Macaca mulatta Hepatocyte growth factor-regulated tyrosine kinase substrate (HGS)

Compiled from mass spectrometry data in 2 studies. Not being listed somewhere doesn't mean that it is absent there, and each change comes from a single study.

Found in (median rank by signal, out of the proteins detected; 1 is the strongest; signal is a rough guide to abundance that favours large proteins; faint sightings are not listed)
- frontal pole [rank 960 of 6000 (1 study)]
- supramarginal gyrus [rank 1000 of 6200 (1 study)]
- superior temporal gyrus [rank 1100 of 6000 (1 study)]
- hypothalamus [rank 1100 of 6100 (1 study)]
- hippocampus [rank 1500 of 5800 (1 study)]
- lung [rank 1600 of 6200 (1 study)]
- fallopian tube [rank 1800 of 6400 (1 study)]
- primary visual cortex [rank 770 of 1200 (1 study)]
- carotid artery [rank 1500 of 4500 (1 study)]
- skin of back [rank 1700 of 5300 (1 study)]
- entorhinal cortex [rank 870 of 1300 (1 study)]
- stomach [rank 2000 of 6600 (1 study)]
- pancreas [rank 1800 of 5300 (1 study)]
- adrenal gland [rank 2100 of 7100 (1 study)]
- duodenum [rank 2000 of 5900 (1 study)]
- uterus [rank 1800 of 4800 (1 study)]
- pituitary gland [rank 2200 of 7200 (1 study)]
- ileocecum [rank 2000 of 5300 (1 study)]
- aortic arch [rank 1900 of 4800 (1 study)]
- cecum [rank 2200 of 6500 (1 study)]
- spleen [rank 2200 of 6400 (1 study)]
- kidney [rank 2200 of 5900 (1 study)]
- thymus [rank 2400 of 6800 (1 study)]
- femoral vein [rank 1700 of 3300 (1 study)]
- ovary [rank 2100 of 4400 (1 study)]
- femoral artery [rank 2000 of 3500 (1 study)]
- liver [rank 3000 of 4900 (1 study)]